Polar metabolites in Ankrd55-deficient mouse CD4+ T cells activated without polarizing cytokines (HILIC, negative ion mode)

ANKRD55 is an ankyrin-repeat protein encoded at a locus linked to several autoimmune diseases, and the study associates it with mitochondria and T cell metabolism. Naive CD4+ T cells from Ankrd55-deficient C57BL/6 mice were activated for three days with plate-bound anti-CD3 and anti-CD28, without added cytokines. Polar metabolites were then measured by HILIC mass spectrometry in negative ion mode.

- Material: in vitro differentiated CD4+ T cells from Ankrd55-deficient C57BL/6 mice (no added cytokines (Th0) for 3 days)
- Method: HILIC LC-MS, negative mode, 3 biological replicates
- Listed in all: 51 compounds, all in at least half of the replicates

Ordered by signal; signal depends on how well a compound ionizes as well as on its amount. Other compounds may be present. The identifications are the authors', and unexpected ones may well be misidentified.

Lactic acid; Malic acid; Fumaric acid or Maleic acid; Glutamic acid; Sorbitol; Glutathione; Succinic acid; Aspartic acid; Citric acid or Isocitric acid; Oxalic acid; Erythronic acid or Threonic acid; myo-Inositol; AMP; ADP; 2-Hydroxyglutaric acid; ATP; Ribitol; Pantothenic acid; Uridine; UMP; Xanthine; Malondialdehyde; Uracil; UDP.
Hydroxybutyric acid or Hydroxyisobutyric acid; GMP; UDP-galactose or UDP-glucose; cis-Aconitic acid; Hexose phosphate; Glyceric acid; Adenine; Uric acid; GDP; 2-Hydroxyvaleric acid or 2-Hydroxyisovaleric acid; Adipic acid or Methylglutaric acid; CMP; CDP; 2-Hydroxycaproic acid or 2-Hydroxyisocaproic acid; 3-Phosphoglyceric acid; IMP; Pseudouridine; Suberic acid; N-Acetylglutamic acid; 2-Aminobutyric acid; Pentose phosphate; Adenylosuccinic acid; Cytidine; Glycerol 3-phosphate.
Hexose bisphosphate; dTMP; Glutathione disulfide.

The ranking is dominated by lactate and TCA cycle acids (malate, fumarate, succinate, citrate), with glutamate, sorbitol and glutathione also prominent. Signal intensities reflect ionization efficiency as well as amount, so comparisons between different compounds are approximate.